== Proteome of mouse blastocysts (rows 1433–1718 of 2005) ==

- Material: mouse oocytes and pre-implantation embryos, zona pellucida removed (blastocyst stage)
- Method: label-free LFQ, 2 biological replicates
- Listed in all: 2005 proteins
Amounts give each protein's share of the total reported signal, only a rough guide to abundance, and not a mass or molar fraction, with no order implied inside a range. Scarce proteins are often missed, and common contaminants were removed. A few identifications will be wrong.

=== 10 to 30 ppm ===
- Aatf
- Acot7
- Acot9/Acot10
- Actl6a
- Adh1
- Agfg1
- Agpat2
- Agps
- Akap1
- Amdhd2
- Ap1s1
- Ap2a1
- Ap3b1
- Ap3d1
- Apoe
- Aqr
- Arf4
- Arf6
- Arfgap2
- Arl3
- Arvcf
- Atp1b3
- Atp2b1/Atp2b4
- Atp2c1
- Atp6ap2
- Atp6v1d
- Bop1
- Btrc
- Bysl
- Camk2g
- Capg
- Cbx5
- Ccdc47
- Cd2ap
- Cd63
- Cdk7
- Ciao1
- Cldn4
- Clpx
- Cmtr1
- Cnot9
- Coasy
- Cox5b
- Cpne1
- Ctcf
- Cyfip1
- Czib
- Dbnl
- Dbt
- Dctn2
- Ddx10
- Ddx24
- Ddx42
- Ddx47
- Ddx56
- Dek
- Dhcr7
- Dhodh
- Dnajb11
- Dnph1
- Dnttip2
- Dohh
- Drg2
- Dync1li1
- Ebna1bp2
- Eif2b4
- Emc2
- Epb41l2
- Exosc10
- Exosc2
- Exosc5
- Exosc7
- Fbp1
- Fen1
- Fermt2
- Fkbp8
- Fmnl3
- Fxr2
- Gabpa
- Gar1
- Gga2
- Gnpda1
- Golga2
- Gsta1/Gsta2
- Gtf2f1
- Gys1
- Hdac2
- Heatr3
- Hmgcl
- Hras/Kras
- Hscb
- Hsd17b12
- Hspa14
- Hspbp1
- Iap
- Impa1
- Itgb1
- Jarid2
- Kdm1a
- Klf5
- Kpna4
- Krt19
- Leo1
- Llgl2
- Lpcat1
- Lrrc57
- Lsm8
- Luc7l
- Luc7l3
- Lyar
- Lyrm4
- Macroh2a1
- Mad2l1
- Mak16
- Mccc1
- Mfn1
- Micu1
- Mki67
- Mpst
- Mrpl15
- Mrpl40
- Mrps23
- Mrps26
- Mtarc2
- Mtch2
- Myo5b
- Naa25
- Nans
- Napa
- Naxd
- Nceh1
- Ncln
- Ndufa5
- Ndufa8
- Ndufa9
- Ndufb7
- Nedd4
- Niban2
- Nif3l1
- Nit1
- Nle1
- Nlrp4e
- Nlrp9c
- Nol10
- Nop14
- Nosip
- Nploc4
- Nr2c2ap
- Nrbp1
- Ntmt1
- Nup107
- Nup160
- Nup214
- Nup35
- Nup54
- Osbp
- Otud6b
- Paf1
- Pak1ip1
- Papola
- Parl
- Pcid2
- Pdap1
- Pdia5
- Pex11b
- Pex14
- Pgm2
- Pgm2l1
- Pgrmc1
- Pgrmc2
- Pigs
- Pitpna
- Pitpnb
- Pld1
- Plekhf1
- Plrg1
- Pold1
- Polr1b
- Polr2b
- Pou5f1
- Ppih
- Ppme1
- Ppp4c
- Ppp6c
- Ppp6r3
- Prkag1
- Prkar2a
- Prpf40a
- Prpsap1
- Prxl2b
- Psmg1
- Ptpn2
- Ptrh2
- Qki
- Rab5b
- Rad21
- Rae1
- Rala
- Rbm8a
- Rbpms
- Relch
- Rfc2
- Rflnb
- Rhot2
- Rif1
- Rmdn1
- Rpa3
- Rpf2
- Rpl7l1
- Rrp9
- Rrs1
- RtcA
- S100a11
- Sacm1l
- Scamp2
- Scp2
- Sdc4
- Sec61a1
- Sephs1
- Sf3b4
- Slc12a7
- Slc16a1
- Slc25a22/Slc25a18
- Slc25a35
- Snap23
- Snrpc
- Spcs3
- Srpk1
- Srsf9
- Stk4
- Stx5
- Sumo1
- Sun1
- Suz12
- Sympk
- Syngr1
- Timd2
- Timm13
- Tm9sf2
- Tnpo3
- Tpmt
- Tradd
- Tsfm
- Txlna
- Ube4b
- Ubqln2
- Uck2
- Unc45a
- Uqcrq
- Usp15
- Usp39
- Usp47
- Vma12
- Vti1b
- Wdr46
- Wdr75
- Xpo5
- Ykt6
- Zpr1
- Zw10
- Zwilch
- Zyx

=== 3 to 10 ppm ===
- Acin1
- Asf1a
- Cdx2
- Clic1
- Cnot7
- Cnpy2
- Eefsec
- Faf2
- Gnl2
- Gstz1
- Hmmr
- Mpdu1
- Mrps24
- Pdcd10
- Pold2
- Prpf31
- Ptges2
- Purb
- Rars2
- Rps19bp1
- Soat1
- Wdr77
- Wdr82
- Zc3h18